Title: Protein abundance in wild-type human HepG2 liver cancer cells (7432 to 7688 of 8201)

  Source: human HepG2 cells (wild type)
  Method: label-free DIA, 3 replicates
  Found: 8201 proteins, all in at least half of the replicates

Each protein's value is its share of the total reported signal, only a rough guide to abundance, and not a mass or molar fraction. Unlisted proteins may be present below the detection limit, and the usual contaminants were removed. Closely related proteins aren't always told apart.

7432. Zinc finger protein 316 (ZNF316) | 1.5 ppm
7433. Sentrin-specific protease 5 (SENP5) | 1.5 ppm
7434. TCF3 fusion partner (TFPT) | 1.4 ppm
7435. CUE domain-containing protein 1 (CUEDC1) | 1.4 ppm, seen in 2 of 3
7436. Chaperone Ric-8B (RIC8B) | 1.4 ppm, seen in 2 of 3
7437. Cell cycle regulator of non-homologous end joining (CYREN) | 1.4 ppm, seen in 2 of 3
7438. YY1-associated factor 2 (YAF2) | 1.4 ppm
7439. AN1-type zinc finger protein 2A (ZFAND2A) | 1.4 ppm
7440. Protein lin-52 homolog (LIN52) | 1.4 ppm, seen in 2 of 3
7441. Zinc-regulated GTPase metalloprotein activator 1F (ZNG1F) | 1.4 ppm
7442. Ecotropic viral integration site 5 protein homolog (EVI5) | 1.4 ppm
7443. Protein FAM234B (FAM234B) | 1.4 ppm
7444. Cytoplasmic dynein 2 intermediate chain 2 (DYNC2I2) | 1.4 ppm
7445. WD repeat domain-containing protein 83 (WDR83) | 1.4 ppm
7446. LIX1-like protein (LIX1L) | 1.4 ppm
7447. GRAM domain-containing protein 4 (GRAMD4) | 1.4 ppm
7448. GEM-interacting protein (GMIP) | 1.4 ppm
7449. CREB-binding protein (CREBBP) | 1.4 ppm
7450. P2X purinoceptor 4 (P2RX4) | 1.4 ppm
7451. Hyccin 2 (HYCC2) | 1.4 ppm
7452. Transcriptional repressor NF-X1 (NFX1) | 1.4 ppm
7453. Membrane-bound transcription factor site-1 protease (MBTPS1) | 1.4 ppm
7454. Insulin-like growth factor-binding protein 2 (IGFBP2) | 1.4 ppm
7455. Transmembrane and coiled-coil domain-containing protein 6 (TMCO6) | 1.4 ppm
7456. Low-density lipoprotein receptor-related protein 8 (LRP8) | 1.4 ppm
7457. Serine/threonine-protein kinase LATS1 (LATS1) | 1.4 ppm
7458. Matrix metalloproteinase-14 (MMP14) | 1.4 ppm
7459. RING finger protein 37 (UBOX5) | 1.4 ppm
7460. Differentially expressed in FDCP 6 homolog (DEF6) | 1.4 ppm
7461. Polyamine-transporting ATPase 13A2 (ATP13A2) | 1.4 ppm
7462. Transcription factor Sp3 (SP3) | 1.4 ppm
7463. Thioredoxin-interacting protein (TXNIP) | 1.4 ppm
7464. Nuclear envelope pore membrane protein POM 121 (POM121) | 1.4 ppm
7465. Putative pre-mRNA-splicing factor ATP-dependent RNA helicase DHX32 (DHX32) | 1.4 ppm
7466. E3 ubiquitin-protein ligase RNF8 (RNF8) | 1.4 ppm
7467. Partner and localizer of BRCA2 (PALB2) | 1.4 ppm
7468. Kunitz-type protease inhibitor 1 (SPINT1) | 1.4 ppm
7469. Transmembrane protein 248 (TMEM248) | 1.4 ppm
7470. tRNA selenocysteine 1-associated protein 1 (TRNAU1AP) | 1.4 ppm
7471. Ectoderm-neural cortex protein 1 (ENC1) | 1.4 ppm
7472. MBT domain-containing protein 1 (MBTD1) | 1.4 ppm
7473. Lysine-specific demethylase 4C (KDM4C) | 1.4 ppm
7474. Beclin 1-associated autophagy-related key regulator (ATG14) | 1.4 ppm
7475. Transcription factor E2F3 (E2F3) | 1.4 ppm
7476. Aromatase (CYP19A1) | 1.4 ppm
7477. Proline-rich protein 14 (PRR14) | 1.4 ppm
7478. Twisted gastrulation protein homolog 1 (TWSG1) | 1.4 ppm
7479. Sentrin-specific protease 7 (SENP7) | 1.4 ppm
7480. Zinc finger-containing ubiquitin peptidase 1 (ZUP1) | 1.3 ppm
7481. DNA-binding protein RFX5 (RFX5) | 1.3 ppm
7482. U6 snRNA phosphodiesterase 1 (USB1) | 1.3 ppm
7483. E3 ubiquitin-protein ligase RNF10 (RNF10) | 1.3 ppm
7484. Zinc finger protein 813 (ZNF813) | 1.3 ppm
7485. Calponin-1 (CNN1) | 1.3 ppm
7486. Membrane progestin receptor alpha (PAQR7) | 1.3 ppm
7487. Cilia- and flagella-associated protein 36 (CFAP36) | 1.3 ppm
7488. Rho guanine nucleotide exchange factor 3 (ARHGEF3) | 1.3 ppm, seen in 2 of 3
7489. Peptidyl-prolyl cis-trans isomerase FKBP1B (FKBP1B) | 1.3 ppm
7490. 2-phosphoxylose phosphatase 1 (PXYLP1) | 1.3 ppm
7491. Signal-induced proliferation-associated 1-like protein 1 (SIPA1L1) | 1.3 ppm
7492. RAS protein activator like 2 (RASAL2) | 1.3 ppm
7493. Alpha-mannosidase 2x (MAN2A2) | 1.3 ppm
7494. Protein lin-37 homolog (LIN37) | 1.3 ppm
7495. Glutathione peroxidase 3 (GPX3) | 1.3 ppm
7496. 2'-5'-oligoadenylate synthase 1 (OAS1) | 1.3 ppm
7497. Ras-specific guanine nucleotide-releasing factor 2 (RASGRF2) | 1.3 ppm
7498. TNFAIP3-interacting protein 2 (TNIP2) | 1.3 ppm
7499. Proline-rich protein 3 (PRR3) | 1.3 ppm
7500. HUWE1-associated protein modifying stress responses 1 (HAPSTR1) | 1.3 ppm
7501. PPP2R1A-PPP2R2A-interacting phosphatase regulator 1 (PABIR1) | 1.3 ppm
7502. Neutral amino acid transporter 9 (SLC38A9) | 1.3 ppm
7503. Kelch-like protein 5 (KLHL5) | 1.3 ppm
7504. Transcription factor Gibbin (AHDC1) | 1.3 ppm
7505. Death-associated protein 1 (DAP) | 1.3 ppm
7506. Cell division cycle 7-related protein kinase (CDC7) | 1.3 ppm
7507. Cadherin-related family member 2 (CDHR2) | 1.3 ppm
7508. Phosphatase and actin regulator 2 (PHACTR2) | 1.3 ppm
7509. Clathrin heavy chain 2 (CLTCL1) | 1.3 ppm
7510. Phospholipid transfer protein C2CD2L (C2CD2L) | 1.3 ppm
7511. Liprin-alpha-3 (PPFIA3) | 1.3 ppm
7512. TBC1 domain family member 25 (TBC1D25) | 1.3 ppm
7513. Kelch-like protein 26 (KLHL26) | 1.3 ppm
7514. Mitogen-activated protein kinase 12 (MAPK12) | 1.3 ppm
7515. Capping protein, Arp2/3 and myosin-I linker protein 2 (CARMIL2) | 1.3 ppm
7516. Transcription factor Sp5 (SP5) | 1.3 ppm
7517. Plexin-A2 (PLXNA2) | 1.3 ppm
7518. Pleckstrin homology domain containing B1 (PLEKHB1) | 1.3 ppm
7519. Sulfotransferase 1E1 (SULT1E1) | 1.3 ppm
7520. Protein kintoun (DNAAF2) | 1.3 ppm
7521. Cerebral cavernous malformations 2 protein (CCM2) | 1.3 ppm
7522. E3 ubiquitin-protein ligase MIB2 (MIB2) | 1.3 ppm
7523. Zinc finger protein 268 (ZNF268) | 1.3 ppm
7524. Ubiquitin carboxyl-terminal hydrolase 38 (USP38) | 1.3 ppm
7525. Oxysterols receptor LXR-alpha (NR1H3) | 1.3 ppm
7526. Tectonin beta-propeller repeat-containing protein 1 (TECPR1) | 1.3 ppm
7527. Protein phosphatase 1 regulatory subunit 37 (PPP1R37) | 1.3 ppm
7528. Monocarboxylate transporter 2 (SLC16A7) | 1.3 ppm
7529. Winged helix repair factor 1 (WHR1) | 1.3 ppm
7530. Palmitoyltransferase ZDHHC18 (ZDHHC18) | 1.3 ppm, seen in 2 of 3
7531. Kelch repeat and BTB domain-containing protein 4 (KBTBD4) | 1.3 ppm
7532. DnaJ homolog subfamily C member 14 (DNAJC14) | 1.3 ppm, seen in 2 of 3
7533. N6-Methyl-AMP deaminase (MAPDA) | 1.2 ppm
7534. C2 domain-containing protein 2 (C2CD2) | 1.2 ppm, seen in 2 of 3
7535. Serum response factor (SRF) | 1.2 ppm
7536. E3 ubiquitin-protein ligase MARCHF7 (MARCHF7) | 1.2 ppm
7537. RNA-binding protein 47 (RBM47) | 1.2 ppm
7538. DNA-directed primase/polymerase protein (PRIMPOL) | 1.2 ppm, seen in 2 of 3
7539. Fibroblast growth factor receptor 1 (FGFR1) | 1.2 ppm, seen in 2 of 3
7540. Polycomb group RING finger protein 1 (PCGF1) | 1.2 ppm
7541. Centromere protein N (CENPN) | 1.2 ppm
7542. F-actin-uncapping protein LRRC16A (CARMIL1) | 1.2 ppm
7543. Trinucleotide repeat-containing gene 18 protein (TNRC18) | 1.2 ppm
7544. Zinc transporter ZIP1 (SLC39A1) | 1.2 ppm
7545. Ceramide glucosyltransferase (UGCG) | 1.2 ppm
7546. Transcription factor IIIB 50 kDa subunit (BRF2) | 1.2 ppm
7547. Probable RNA-binding protein 18 (RBM18) | 1.2 ppm
7548. Spindle and kinetochore-associated protein 2 (SKA2) | 1.2 ppm
7549. Enhancer of filamentation 1 (NEDD9) | 1.2 ppm
7550. RUN domain-containing protein 1 (RUNDC1) | 1.2 ppm
7551. BLOC-3 complex member HPS1 (HPS1) | 1.2 ppm
7552. Apolipoprotein A-V (APOA5) | 1.2 ppm
7553. BTB/POZ domain-containing protein 1 (BTBD1) | 1.2 ppm, seen in 2 of 3
7554. Centrosomal protein of 55 kDa (CEP55) | 1.2 ppm
7555. Sestrin-1 (SESN1) | 1.2 ppm
7556. Transcription factor EB (TFEB) | 1.2 ppm
7557. Fibroblast growth factor receptor-like 1 (FGFRL1) | 1.2 ppm
7558. Homeobox protein DLX-6 (DLX6) | 1.2 ppm
7559. Disintegrin and metalloproteinase domain-containing protein 15 (ADAM15) | 1.2 ppm
7560. E3 ubiquitin-protein ligase MSL2 (MSL2) | 1.2 ppm
7561. E3 ubiquitin-protein ligase RNF216 (RNF216) | 1.2 ppm
7562. General transcription factor II-I repeat domain-containing protein 1 (GTF2IRD1) | 1.2 ppm
7563. Bcl-2-binding component 3, isoforms 1/2 (BBC3) | 1.2 ppm
7564. RILP-like protein 2 (RILPL2) | 1.2 ppm
7565. Apoptosis-resistant E3 ubiquitin protein ligase 1 (AREL1) | 1.2 ppm, seen in 2 of 3
7566. Neuralized-like protein 4 (NEURL4) | 1.2 ppm
7567. Ubiquitin carboxyl-terminal hydrolase MINDY-2 (MINDY2) | 1.2 ppm
7568. MAPK regulated corepressor interacting protein 2 (MCRIP2) | 1.2 ppm
7569. S phase cyclin A-associated protein in the endoplasmic reticulum (SCAPER) | 1.2 ppm
7570. Neurogenic locus notch homolog protein 2 (NOTCH2) | 1.2 ppm
7571. Cytochrome P450 2S1 (CYP2S1) | 1.2 ppm
7572. F-box only protein 31 (FBXO31) | 1.2 ppm
7573. Transcriptional adapter 1 (TADA1) | 1.2 ppm
7574. Type II inositol 1,4,5-trisphosphate 5-phosphatase (INPP5B) | 1.2 ppm
7575. Growth hormone-regulated TBC protein 1 (GRTP1) | 1.1 ppm
7576. Phosphatidylcholine:ceramide cholinephosphotransferase 1 (SGMS1) | 1.1 ppm
7577. Reticulon-2 (RTN2) | 1.1 ppm
7578. Zinc finger protein OZF (ZNF146) | 1.1 ppm
7579. Phospholipid phosphatase 1 (PLPP1) | 1.1 ppm
7580. Rho GTPase-activating protein 11A (ARHGAP11A) | 1.1 ppm
7581. Epsilon-sarcoglycan (SGCE) | 1.1 ppm
7582. Actin maturation protease (ACTMAP) | 1.1 ppm
7583. Uncharacterized protein C6orf47 (C6orf47) | 1.1 ppm
7584. Homeobox protein MIXL1 (MIXL1) | 1.1 ppm
7585. Mothers against decapentaplegic homolog 1 (SMAD1) | 1.1 ppm
7586. Ras GTPase-activating protein 2 (RASA2) | 1.1 ppm
7587. Glutamate-rich protein 1 (ERICH1) | 1.1 ppm
7588. Uncharacterized protein NKAPD1 (NKAPD1) | 1.1 ppm
7589. ADP-ribosylation factor-like protein 13B (ARL13B) | 1.1 ppm
7590. Serine/threonine-protein phosphatase 2A regulatory subunit B'' subunit gamma (PPP2R3C) | 1.1 ppm
7591. RWD domain-containing protein 3 (RWDD3) | 1.1 ppm
7592. Aldehyde dehydrogenase family 3 member B1 (ALDH3B1) | 1.1 ppm
7593. Alpha/beta-tubulin-N-acetyltransferase 9 (NAT9) | 1.1 ppm
7594. CST complex subunit STN1 (STN1) | 1.1 ppm
7595. Transmembrane protein 132A (TMEM132A) | 1.1 ppm
7596. Cysteine protease ATG4C (ATG4C) | 1.1 ppm
7597. Microcephalin (MCPH1) | 1.1 ppm
7598. Zinc finger protein 64 (ZFP64) | 1.1 ppm
7599. Testis-specific Y-encoded-like protein 2 (TSPYL2) | 1.1 ppm, seen in 2 of 3
7600. RING finger protein 141 (RNF141) | 1.1 ppm
7601. Nuclear speckle splicing regulatory protein 1 (NSRP1) | 1.1 ppm
7602. Fanconi anemia group B protein (FANCB) | 1.1 ppm
7603. 5-azacytidine-induced protein 2 (AZI2) | 1.1 ppm
7604. Adhesion G protein-coupled receptor E5 (ADGRE5) | 1.1 ppm
7605. Bifunctional heparan sulfate N-deacetylase/N-sulfotransferase 2 (NDST2) | 1.1 ppm
7606. Casein kinase I isoform gamma-2 (CSNK1G2) | 1.1 ppm
7607. Lethal(3)malignant brain tumor-like protein 4 (L3MBTL4) | 1.1 ppm
7608. Activin receptor type-1 (ACVR1) | 1.1 ppm
7609. DNA-directed RNA polymerase III subunit RPC7-like (POLR3GL) | 1.1 ppm
7610. Ras and Rab interactor 3 (RIN3) | 1.1 ppm
7611. Transcription factor JunB (JUNB) | 1.1 ppm
7612. Protein DOP1A (DOP1A) | 1.1 ppm
7613. Rho-related BTB domain-containing protein 3 (RHOBTB3) | 1 ppm, seen in 2 of 3
7614. U2 small nuclear ribonucleoprotein auxiliary factor 35 kDa subunit-related protein 2 (ZRSR2) | 1 ppm
7615. E3 ubiquitin-protein ligase RNF169 (RNF169) | 1 ppm
7616. Mitotic spindle assembly checkpoint protein MAD2B (MAD2L2) | 1 ppm
7617. Centrosomal protein of 135 kDa (CEP135) | 1 ppm
7618. Mitochondria-eating protein (SPATA18) | 1 ppm
7619. Charged multivesicular body protein 4c (CHMP4C) | 1 ppm
7620. DNA-binding protein RFX7 (RFX7) | 1 ppm
7621. YY1 associated protein 1 (YY1AP1) | 1 ppm
7622. Selenocysteine insertion sequence-binding protein 2 (SECISBP2) | 1 ppm
7623. NDRG family member 4 (NDRG4) | 1 ppm
7624. N-acetylglutamate synthase, mitochondrial (NAGS) | 1 ppm
7625. Sal-like protein 1 (SALL1) | 1 ppm
7626. Zinc finger protein 654 (ZNF654) | 1 ppm
7627. Zinc finger FYVE domain-containing protein 1 (ZFYVE1) | 1 ppm
7628. Protein unc-119 homolog A (UNC119) | 1 ppm
7629. BTB/POZ domain-containing adapter for CUL3-mediated RhoA degradation protein 2 (TNFAIP1) | 1 ppm, seen in 2 of 3
7630. Protein FAM117A (FAM117A) | 1 ppm
7631. Bcl-2-like protein 12 (BCL2L12) | 1 ppm
7632. Motor neuron and pancreas homeobox protein 1 (MNX1) | 1 ppm
7633. Inhibitor of growth protein 1 (ING1) | 1 ppm
7634. Tubulin epsilon and delta complex protein 1 (TEDC1) | 1 ppm
7635. Tigger transposable element-derived protein 2 (TIGD2) | 1 ppm
7636. Low-density lipoprotein receptor-related protein 11 (LRP11) | 1 ppm
7637. Ras-related protein Rab-3A (RAB3A) | 1 ppm
7638. Ras-related protein Rab-3D (RAB3D) | 1 ppm
7639. Ankyrin repeat and SOCS box protein 6 (ASB6) | 1 ppm, seen in 2 of 3
7640. Ubiquitin domain-containing protein 1 (UBTD1) | 0.99 ppm, seen in 2 of 3
7641. DNA excision repair protein ERCC-8 (ERCC8) | 0.99 ppm
7642. Rotatin (RTTN) | 0.99 ppm
7643. Vacuolar protein sorting-associated protein 41 homolog (VPS41) | 0.98 ppm
7644. Regulator of telomere elongation helicase 1 (RTEL1) | 0.98 ppm
7645. Small integral membrane protein 10-like protein 1 (SMIM10L1) | 0.98 ppm, seen in 2 of 3
7646. Protein ARV1 (ARV1) | 0.98 ppm
7647. ETS translocation variant 3 (ETV3) | 0.98 ppm
7648. Calpain-15 (CAPN15) | 0.96 ppm
7649. Rho guanine nucleotide exchange factor 5 (ARHGEF5) | 0.96 ppm
7650. Intraflagellar transport protein 74 homolog (IFT74) | 0.96 ppm
7651. Caspase recruitment domain-containing protein 10 (CARD10) | 0.96 ppm
7652. Serine/threonine-protein kinase N3 (PKN3) | 0.95 ppm
7653. Adenylate cyclase type 6 (ADCY6) | 0.95 ppm
7654. Peptidyl-glycine alpha-amidating monooxygenase (PAM) | 0.95 ppm
7655. E3 ubiquitin-protein ligase TRIM37 (TRIM37) | 0.95 ppm
7656. E3 ubiquitin-protein ligase Topors (TOPORS) | 0.95 ppm
7657. Zinc finger protein 646 (ZNF646) | 0.95 ppm
7658. Mitogen-activated protein kinase kinase kinase kinase 2 (MAP4K2) | 0.95 ppm
7659. WD repeat and FYVE domain-containing protein 3 (WDFY3) | 0.94 ppm
7660. TGF-beta-activated kinase 1 and MAP3K7-binding protein 3 (TAB3) | 0.94 ppm
7661. Polycomb group RING finger protein 3 (PCGF3) | 0.94 ppm, seen in 2 of 3
7662. Annexin A1 (ANXA1) | 0.94 ppm
7663. Discoidin, CUB and LCCL domain-containing protein 2 (DCBLD2) | 0.94 ppm
7664. Intraflagellar transport protein 172 homolog (IFT172) | 0.94 ppm
7665. Tyrosine-protein phosphatase non-receptor type 18 (PTPN18) | 0.94 ppm
7666. RAB6-interacting golgin (GORAB) | 0.93 ppm
7667. E3 ubiquitin-protein ligase RLIM (RLIM) | 0.93 ppm
7668. E3 ubiquitin-protein ligase TRIM65 (TRIM65) | 0.93 ppm
7669. BRD4-interacting chromatin-remodeling complex-associated protein (BICRA) | 0.93 ppm, seen in 2 of 3
7670. Zinc finger protein 3 (ZNF3) | 0.93 ppm
7671. Copine-8 (CPNE8) | 0.93 ppm
7672. U11/U12 small nuclear ribonucleoprotein 35 kDa protein (SNRNP35) | 0.93 ppm
7673. Solute carrier family 23 member 1 (SLC23A1) | 0.92 ppm
7674. Peroxisome assembly protein 12 (PEX12) | 0.92 ppm
7675. Sugar phosphate exchanger 3 (SLC37A3) | 0.92 ppm
7676. DNA polymerase iota (POLI) | 0.92 ppm
7677. Pseudokinase FAM20A (FAM20A) | 0.92 ppm
7678. Endoplasmic reticulum resident protein 27 (ERP27) | 0.91 ppm
7679. Endoribonuclease ZC3H12A (ZC3H12A) | 0.91 ppm
7680. ZZ-type zinc finger-containing protein 3 (ZZZ3) | 0.91 ppm
7681. Ferredoxin-2, mitochondrial (FDX2) | 0.91 ppm, seen in 2 of 3
7682. Uncharacterized protein C8orf76 (C8orf76/ZHX1-C8orf76) | 0.9 ppm
7683. Ankyrin repeat and SOCS box protein 7 (ASB7) | 0.9 ppm
7684. Glycerophosphodiester phosphodiesterase domain-containing protein 5 (GDPD5) | 0.9 ppm
7685. F-box only protein 33 (FBXO33) | 0.9 ppm
7686. Unk like zinc finger (UNKL) | 0.89 ppm
7687. Forkhead box protein O1 (FOXO1) | 0.89 ppm
7688. Coagulation factor VII (F7) | 0.89 ppm